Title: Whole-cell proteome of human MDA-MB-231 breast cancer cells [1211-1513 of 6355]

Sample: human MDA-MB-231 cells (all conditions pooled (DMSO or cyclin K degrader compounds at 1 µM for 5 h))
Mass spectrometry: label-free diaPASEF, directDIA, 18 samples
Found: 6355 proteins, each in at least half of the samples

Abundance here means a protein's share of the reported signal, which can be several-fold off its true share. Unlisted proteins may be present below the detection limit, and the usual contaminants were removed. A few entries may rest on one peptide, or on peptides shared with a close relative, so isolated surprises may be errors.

rank,symbol,name,abundance (%)
1211,GNAS,Guanine nucleotide-binding protein G(s) subunit alpha isoforms short,0.016
1212,LAMP1,Lysosome-associated membrane glycoprotein 1,0.016
1213,RBM12,RNA-binding protein 12,0.016
1214,AHCYL1,S-adenosylhomocysteine hydrolase-like protein 1,0.016
1215,PRKAR2A,cAMP-dependent protein kinase type II-alpha regulatory subunit,0.016
1216,BZW1,eIF5-mimic protein 2,0.016
1217,ARHGEF2,Rho guanine nucleotide exchange factor 2,0.016
1218,SCAMP3,Secretory carrier-associated membrane protein 3,0.016
1219,TRIP12,E3 ubiquitin-protein ligase TRIP12,0.016
1220,SH3KBP1,SH3 domain-containing kinase-binding protein 1,0.016
1221,LUC7L3,Luc7-like protein 3,0.016
1222,NCAPD2,Condensin complex subunit 1,0.016
1223,DCTD,Deoxycytidylate deaminase,0.016
1224,H6PD,GDH/6PGL endoplasmic bifunctional protein,0.016
1225,GCLM,Glutamate--cysteine ligase regulatory subunit,0.016
1226,PRKAA1,5'-AMP-activated protein kinase catalytic subunit alpha-1,0.016
1227,PRPF40A,Pre-mRNA-processing factor 40 homolog A,0.016
1228,CZIB,CXXC motif containing zinc binding protein,0.016
1229,NCOA5,Nuclear receptor coactivator 5,0.016
1230,CAT,Catalase,0.016
1231,CACNG6,Voltage-dependent calcium channel gamma-6 subunit,0.016
1232,AP3D1,AP-3 complex subunit delta-1,0.016
1233,DCTN4,Dynactin subunit 4,0.016
1234,MBNL1,Muscleblind-like protein 1,0.016
1235,RAE1,mRNA export factor RAE1,0.016
1236,CHCHD3,MICOS complex subunit MIC19,0.016
1237,SORD,Sorbitol dehydrogenase,0.016
1238,WDR3,WD repeat-containing protein 3,0.016
1239,CTSA,Lysosomal protective protein,0.016
1240,PITPNB,Phosphatidylinositol transfer protein beta isoform,0.016
1241,LRPPRC,"Leucine-rich PPR motif-containing protein, mitochondrial",0.016
1242,UFD1,Ubiquitin recognition factor in ER-associated degradation protein 1,0.016
1243,PAWR,PRKC apoptosis WT1 regulator protein,0.016
1244,SRSF8,Serine/arginine-rich splicing factor 8,0.016
1245,UBTF,Nucleolar transcription factor 1,0.016
1246,SAP130,Histone deacetylase complex subunit SAP130,0.015
1247,TMEM109,Voltage-gated monoatomic cation channel TMEM109,0.015
1248,CARM1,Histone-arginine methyltransferase CARM1,0.015
1249,PARVA,Alpha-parvin,0.015
1250,TMED2,Transmembrane emp24 domain-containing protein 2,0.015
1251,NUP98,Nuclear pore complex protein Nup98-Nup96,0.015
1252,UQCRC1,"Cytochrome b-c1 complex subunit 1, mitochondrial",0.015
1253,TRIR,Telomerase RNA component interacting RNase,0.015
1254,MBOAT7,Membrane-bound acylglycerophosphatidylinositol O-acyltransferase MBOAT7,0.015
1255,SRC,Proto-oncogene tyrosine-protein kinase Src,0.015
1256,PBK,Lymphokine-activated killer T-cell-originated protein kinase,0.015
1257,GOT1,"Aspartate aminotransferase, cytoplasmic",0.015
1258,FIP1L1,Pre-mRNA 3'-end-processing factor FIP1,0.015
1259,TUBGCP2,Gamma-tubulin complex component 2,0.015
1260,RAP1GDS1,Rap1 GTPase-GDP dissociation stimulator 1,0.015
1261,PSMG1,Proteasome assembly chaperone 1,0.015
1262,FLOT1,Flotillin-1,0.015
1263,CBX1,Chromobox protein homolog 1,0.015
1264,PHPT1,14 kDa phosphohistidine phosphatase,0.015
1265,CHCHD2,Coiled-coil-helix-coiled-coil-helix domain-containing protein 2,0.015
1266,MYG1,MYG1 exonuclease,0.015
1267,TMSB10,Thymosin beta-10,0.015
1268,ATP5PD,"ATP synthase peripheral stalk subunit d, mitochondrial",0.015
1269,CBX5,Chromobox protein homolog 5,0.015
1270,U2SURP,U2 snRNP-associated SURP motif-containing protein,0.015
1271,SAMHD1,Deoxynucleoside triphosphate triphosphohydrolase SAMHD1,0.015
1272,APMAP,Adipocyte plasma membrane-associated protein,0.015
1273,SRP54,Signal recognition particle subunit SRP54,0.015
1274,TOP2B,DNA topoisomerase 2-beta,0.015
1275,RBX1,E3 ubiquitin-protein ligase RBX1,0.015
1276,ZC3HAV1,Zinc finger CCCH-type antiviral protein 1,0.015
1277,VAPA,Vesicle-associated membrane protein-associated protein A,0.015
1278,STX7,Syntaxin-7,0.015
1279,HLA-DRA,"HLA class II histocompatibility antigen, DR alpha chain",0.015
1280,MAP2K2,Dual specificity mitogen-activated protein kinase kinase 2,0.015
1281,HSD17B10,3-hydroxyacyl-CoA dehydrogenase type-2,0.015
1282,RCN2,Reticulocalbin-2,0.015
1283,COX4I1,"Cytochrome c oxidase subunit 4 isoform 1, mitochondrial",0.015
1284,BZW2,eIF5-mimic protein 1,0.015
1285,CD2AP,CD2-associated protein,0.015
1286,GSPT1,Eukaryotic peptide chain release factor GTP-binding subunit ERF3A,0.015
1287,RUFY1,RUN and FYVE domain-containing protein 1,0.015
1288,ZNF207,BUB3-interacting and GLEBS motif-containing protein ZNF207,0.015
1289,NUCKS1,Nuclear ubiquitous casein and cyclin-dependent kinase substrate 1,0.015
1290,TPD52,Tumor protein D52,0.015
1291,PPP1R12A,Protein phosphatase 1 regulatory subunit 12A,0.015
1292,TMED7,Transmembrane emp24 domain-containing protein 7,0.015
1293,MT-CO2,Cytochrome c oxidase subunit 2,0.015
1294,IMPDH1,Inosine-5'-monophosphate dehydrogenase 1,0.015
1295,COPS4,COP9 signalosome complex subunit 4,0.015
1296,TSNAX,Translin-associated protein X,0.015
1297,HADHA,"Trifunctional enzyme subunit alpha, mitochondrial",0.015
1298,SDHA,"Succinate dehydrogenase [ubiquinone] flavoprotein subunit, mitochondrial",0.015
1299,LARP1,La-related protein 1,0.015
1300,IMMT,MICOS complex subunit MIC60,0.015
1301,ETFB,Electron transfer flavoprotein subunit beta,0.015
1302,RFC4,Replication factor C subunit 4,0.015
1303,RBM39,RNA-binding protein 39,0.015
1304,ITPR3,"Inositol 1,4,5-trisphosphate-gated calcium channel ITPR3",0.015
1305,BAG6,Large proline-rich protein BAG6,0.015
1306,EXOSC9,Exosome complex component RRP45,0.015
1307,KIN,DNA/RNA-binding protein KIN17,0.015
1308,PPT1,Palmitoyl-protein thioesterase 1,0.015
1309,LSM12,Protein LSM12,0.015
1310,DNAJB11,DnaJ homolog subfamily B member 11,0.015
1311,NOP58,Nucleolar protein 58,0.015
1312,RIPK1,Receptor-interacting serine/threonine-protein kinase 1,0.015
1313,DCXR,L-xylulose reductase,0.015
1314,PPP1CC,Serine/threonine-protein phosphatase PP1-gamma catalytic subunit,0.015
1315,UBXN1,UBX domain-containing protein 1,0.015
1316,RBM25,RNA-binding protein 25,0.015
1317,ARHGEF12,Rho guanine nucleotide exchange factor 12,0.015
1318,ACIN1,Apoptotic chromatin condensation inducer in the nucleus,0.015
1319,KARS1,Lysine--tRNA ligase,0.015
1320,CAB39,Calcium-binding protein 39,0.015
1321,CCDC124,Coiled-coil domain-containing protein 124,0.015
1322,COX5B,"Cytochrome c oxidase subunit 5B, mitochondrial",0.015
1323,OCRL,Inositol polyphosphate 5-phosphatase OCRL,0.015
1324,UGP2,UTP--glucose-1-phosphate uridylyltransferase,0.015
1325,DBN1,Drebrin,0.015
1326,CELF1,CUGBP Elav-like family member 1,0.014
1327,CENPF,Centromere protein F,0.014
1328,ECH1,"Delta(3,5)-Delta(2,4)-dienoyl-CoA isomerase, mitochondrial",0.014
1329,SMARCA1,SWI/SNF-related matrix-associated actin-dependent regulator of chromatin subfamily A member 1,0.014
1330,NIBAN1,Protein Niban 1,0.014
1331,MRE11,Double-strand break repair protein MRE11,0.014
1332,GPX1,Glutathione peroxidase 1,0.014
1333,CKAP5,Cytoskeleton-associated protein 5,0.014
1334,TMED5,Transmembrane emp24 domain-containing protein 5,0.014
1335,HAS1,Hyaluronan synthase 1,0.014
1336,UTP6,U3 small nucleolar RNA-associated protein 6 homolog,0.014
1337,STOM,Stomatin,0.014
1338,CFLAR,CASP8 and FADD-like apoptosis regulator,0.014
1339,RRS1,Ribosome biogenesis regulatory protein homolog,0.014
1340,ATXN10,Ataxin-10,0.014
1341,UPF1,Regulator of nonsense transcripts 1,0.014
1342,NCAPG,Condensin complex subunit 3,0.014
1343,TBCD,Tubulin-specific chaperone D,0.014
1344,NUP50,Nuclear pore complex protein Nup50,0.014
1345,KLC1,Kinesin light chain 1,0.014
1346,SPCS3,Signal peptidase complex subunit 3,0.014
1347,AGFG1,Arf-GAP domain and FG repeat-containing protein 1,0.014
1348,CDC5L,Cell division cycle 5-like protein,0.014
1349,MON2,Protein MON2 homolog,0.014
1350,METTL3,N(6)-adenosine-methyltransferase catalytic subunit METTL3,0.014
1351,POFUT1,GDP-fucose protein O-fucosyltransferase 1,0.014
1352,TXLNA,Alpha-taxilin,0.014
1353,CDCP1,CUB domain-containing protein 1,0.014
1354,FARSA,Phenylalanine--tRNA ligase alpha subunit,0.014
1355,GTF2I,General transcription factor II-I,0.014
1356,PSAP,Prosaposin,0.014
1357,CIAO1,Probable cytosolic iron-sulfur protein assembly protein CIAO1,0.014
1358,SNX1,Sorting nexin-1,0.014
1359,ZPR1,Zinc finger protein ZPR1,0.014
1360,LETM1,Mitochondrial proton/calcium exchanger protein,0.014
1361,XPO7,Exportin-7,0.014
1362,NELFE,Negative elongation factor E,0.014
1363,GEMIN5,Gem-associated protein 5,0.014
1364,GNPDA1,Glucosamine-6-phosphate deaminase 1,0.014
1365,PRMT5,Protein arginine N-methyltransferase 5,0.014
1366,VASP,Vasodilator-stimulated phosphoprotein,0.014
1367,NNMT,Nicotinamide N-methyltransferase,0.014
1368,RIOX2,Ribosomal oxygenase 2,0.014
1369,ARHGAP29,Rho GTPase-activating protein 29,0.014
1370,NELFB,Negative elongation factor B,0.014
1371,NAA15,"N-alpha-acetyltransferase 15, NatA auxiliary subunit",0.014
1372,LARP4B,La-related protein 4B,0.014
1373,RAD21,Double-strand-break repair protein rad21 homolog,0.014
1374,OGA,Protein O-GlcNAcase,0.014
1375,BLVRA,Biliverdin reductase A,0.014
1376,NUFIP2,FMR1-interacting protein NUFIP2,0.014
1377,SMU1,WD40 repeat-containing protein SMU1,0.014
1378,LGALS3BP,Galectin-3-binding protein,0.014
1379,NHERF2,Na(+)/H(+) exchange regulatory cofactor NHE-RF2,0.014
1380,IPO4,Importin-4,0.014
1381,CPSF1,Cleavage and polyadenylation specificity factor subunit 1,0.014
1382,SCAMP4,Secretory carrier-associated membrane protein 4,0.014
1383,TES,Testin,0.014
1384,OSBP,Oxysterol-binding protein 1,0.014
1385,APEH,Acylamino-acid-releasing enzyme,0.014
1386,PAPSS1,Bifunctional 3'-phosphoadenosine 5'-phosphosulfate synthase 1,0.014
1387,LAMP2,Lysosome-associated membrane glycoprotein 2,0.014
1388,TIMM44,Mitochondrial import inner membrane translocase subunit TIM44,0.014
1389,SRSF10,Serine/arginine-rich splicing factor 10,0.014
1390,UCK2,Uridine-cytidine kinase 2,0.014
1391,WDHD1,WD repeat and HMG-box DNA-binding protein 1,0.014
1392,UAP1L1,UDP-N-acetylhexosamine pyrophosphorylase-like protein 1,0.014
1393,RANBP2,E3 SUMO-protein ligase RanBP2,0.014
1394,MTA2,Metastasis-associated protein MTA2,0.014
1395,LSM6,U6 snRNA-associated Sm-like protein LSm6,0.014
1396,ZNF622,Cytoplasmic 60S subunit biogenesis factor ZNF622,0.014
1397,SREK1,Splicing regulatory glutamine/lysine-rich protein 1,0.014
1398,OAT,"Ornithine aminotransferase, mitochondrial",0.014
1399,SNX12,Sorting nexin-12,0.014
1400,PYCR1,"Pyrroline-5-carboxylate reductase 1, mitochondrial",0.014
1401,NAA10,N-alpha-acetyltransferase 10,0.014
1402,CCAR1,Cell division cycle and apoptosis regulator protein 1,0.014
1403,DDX19B,ATP-dependent RNA helicase DDX19B,0.014
1404,ITPA,Inosine triphosphate pyrophosphatase,0.014
1405,ATP5F1C,"ATP synthase F(1) complex subunit gamma, mitochondrial",0.014
1406,NCBP1,Nuclear cap-binding protein subunit 1,0.014
1407,SMC4,Structural maintenance of chromosomes protein 4,0.014
1408,PIN4,Peptidyl-prolyl cis-trans isomerase NIMA-interacting 4,0.014
1409,SART1,U4/U6.U5 tri-snRNP-associated protein 1,0.014
1410,FLOT2,Flotillin-2,0.014
1411,XPOT,Exportin-T,0.014
1412,HLA-C,"HLA class I histocompatibility antigen, C alpha chain",0.013
1413,AHNAK2,Protein AHNAK2,0.013
1414,SUCLG2,"Succinate--CoA ligase [GDP-forming] subunit beta, mitochondrial",0.013
1415,NXF1,Nuclear RNA export factor 1,0.013
1416,SF3B2,Splicing factor 3B subunit 2,0.013
1417,PALLD,Palladin,0.013
1418,STAM2,Signal transducing adapter molecule 2,0.013
1419,MACF1,"Microtubule-actin cross-linking factor 1, isoforms 1/2/3/4/5",0.013
1420,ARFIP1,Arfaptin-1,0.013
1421,PNN,Pinin,0.013
1422,RO60,RNA-binding protein RO60,0.013
1423,CDK6,Cyclin-dependent kinase 6,0.013
1424,GPD2,"Glycerol-3-phosphate dehydrogenase, mitochondrial",0.013
1425,NUP133,Nuclear pore complex protein Nup133,0.013
1426,UNC13D,Protein unc-13 homolog D,0.013
1427,SSR1,Translocon-associated protein subunit alpha,0.013
1428,COPS8,COP9 signalosome complex subunit 8,0.013
1429,ELP1,Elongator complex protein 1,0.013
1430,PPIL1,Peptidyl-prolyl cis-trans isomerase-like 1,0.013
1431,EBNA1BP2,Probable rRNA-processing protein EBP2,0.013
1432,EBP,"3-beta-hydroxysteroid-Delta(8),Delta(7)-isomerase",0.013
1433,SUPV3L1,"ATP-dependent RNA helicase SUPV3L1, mitochondrial",0.013
1434,GMPPB,Mannose-1-phosphate guanylyltransferase catalytic subunit beta,0.013
1435,GNA11,Guanine nucleotide-binding protein subunit alpha-11,0.013
1436,MRTO4,mRNA turnover protein 4 homolog,0.013
1437,NOSIP,Nitric oxide synthase-interacting protein,0.013
1438,RAB1B,Ras-related protein Rab-1B,0.013
1439,STAU1,Double-stranded RNA-binding protein Staufen homolog 1,0.013
1440,ARPC1A,Actin-related protein 2/3 complex subunit 1A,0.013
1441,KIF11,Kinesin-like protein KIF11,0.013
1442,SEC24A,Protein transport protein Sec24A,0.013
1443,PPP3CA,Protein phosphatase 3 catalytic subunit alpha,0.013
1444,PPP6C,Serine/threonine-protein phosphatase 6 catalytic subunit,0.013
1445,SFN,14-3-3 protein sigma,0.013
1446,RFC2,Replication factor C subunit 2,0.013
1447,TIMM23/TIMM23B,Mitochondrial import inner membrane translocase subunit Tim23,0.013
1448,PAK4,Serine/threonine-protein kinase PAK 4,0.013
1449,HSD17B12,Very-long-chain 3-oxoacyl-CoA reductase,0.013
1450,PDXK,Pyridoxal kinase,0.013
1451,STAT1,Signal transducer and activator of transcription 1-alpha/beta,0.013
1452,SLC25A6,ADP/ATP translocase 3,0.013
1453,ALCAM,CD166 antigen,0.013
1454,VPS29,Vacuolar protein sorting-associated protein 29,0.013
1455,EIF2B1,Translation initiation factor eIF2B subunit alpha,0.013
1456,PLPP4,Phospholipid phosphatase 4,0.013
1457,CPSF6,Cleavage and polyadenylation specificity factor subunit 6,0.013
1458,EXOSC8,Exosome complex component RRP43,0.013
1459,RGS10,Regulator of G-protein signaling 10,0.013
1460,LRRC47,Leucine-rich repeat-containing protein 47,0.013
1461,FMR1,Fragile X messenger ribonucleoprotein 1,0.013
1462,PPP6R3,Serine/threonine-protein phosphatase 6 regulatory subunit 3,0.013
1463,SF3A2,Splicing factor 3A subunit 2,0.013
1464,CLINT1,Clathrin interactor 1,0.013
1465,LAMTOR2,Ragulator complex protein LAMTOR2,0.013
1466,POLR1A,DNA-directed RNA polymerase I subunit RPA1,0.013
1467,HADHB,"Trifunctional enzyme subunit beta, mitochondrial",0.013
1468,KRI1,Protein KRI1 homolog,0.013
1469,PPIH,Peptidyl-prolyl cis-trans isomerase H,0.013
1470,PPP5C,Serine/threonine-protein phosphatase 5,0.013
1471,BOP1,Ribosome biogenesis protein BOP1,0.013
1472,SUGP2,SURP and G-patch domain-containing protein 2,0.013
1473,BRIX1,Ribosome biogenesis protein BRX1 homolog,0.013
1474,FAM107B,Protein FAM107B,0.013
1475,USP39,Ubiquitin carboxyl-terminal hydrolase 39,0.013
1476,DNTTIP2,Deoxynucleotidyltransferase terminal-interacting protein 2,0.013
1477,ANAPC1,Anaphase-promoting complex subunit 1,0.013
1478,UBE2V2,Ubiquitin-conjugating enzyme E2 variant 2,0.013
1479,LSM4,U6 snRNA-associated Sm-like protein LSm4,0.013
1480,BACC1,BPTF-associated chromatin complex component 1,0.013
1481,LSM2,U6 snRNA-associated Sm-like protein LSm2,0.013
1482,VTA1,Vacuolar protein sorting-associated protein VTA1 homolog,0.013
1483,NUP62,Nuclear pore glycoprotein p62,0.013
1484,MCM6,DNA replication licensing factor MCM6,0.013
1485,COX6B1,Cytochrome c oxidase subunit 6B1,0.013
1486,TMEM165,Putative divalent cation/proton antiporter TMEM165,0.013
1487,NUBP1,Cytosolic Fe-S cluster assembly factor NUBP1,0.013
1488,UAP1,UDP-N-acetylhexosamine pyrophosphorylase,0.013
1489,PQBP1,Polyglutamine-binding protein 1,0.013
1490,TPP1,Tripeptidyl-peptidase 1,0.013
1491,UGGT1,UDP-glucose:glycoprotein glucosyltransferase 1,0.013
1492,TBCC,Tubulin-specific chaperone C,0.013
1493,ANKFY1,Rabankyrin-5,0.013
1494,SNX2,Sorting nexin-2,0.013
1495,FERMT2,Fermitin family homolog 2,0.013
1496,CUL3,Cullin-3,0.013
1497,HCFC1,Host cell factor 1,0.013
1498,PYCR2,Pyrroline-5-carboxylate reductase 2,0.013
1499,PDS5A,Sister chromatid cohesion protein PDS5 homolog A,0.013
1500,NUDCD1,NudC domain-containing protein 1,0.013
1501,SMARCA5,SWI/SNF-related matrix-associated actin-dependent regulator of chromatin subfamily A member 5,0.013
1502,SNRNP40,U5 small nuclear ribonucleoprotein 40 kDa protein,0.013
1503,TP53,Cellular tumor antigen p53,0.013
1504,MT1X,Metallothionein-1X,0.013
1505,CPD,Carboxypeptidase D,0.013
1506,UNC45A,Protein unc-45 homolog A,0.013
1507,RBMS2,"RNA-binding motif, single-stranded-interacting protein 2",0.013
1508,CLIP1,CAP-Gly domain-containing linker protein 1,0.013
1509,PFKM,"ATP-dependent 6-phosphofructokinase, muscle type",0.013
1510,MAGED2,Melanoma-associated antigen D2,0.012
1511,ASPH,Aspartyl/asparaginyl beta-hydroxylase,0.012
1512,NUP155,Nuclear pore complex protein Nup155,0.012
1513,TOP3A,DNA topoisomerase 3-alpha,0.012